# Danio rerio HMGB1, High mobility group box 1a [Q6NX86]

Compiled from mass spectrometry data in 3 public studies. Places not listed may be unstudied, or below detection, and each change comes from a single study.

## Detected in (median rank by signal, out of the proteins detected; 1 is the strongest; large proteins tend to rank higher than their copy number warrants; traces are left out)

• embryo — no. 400 of 7700 (1 study)
• liver — no. 330 of 5200 (1 study)
• larva — no. 400 of 6000 (1 study)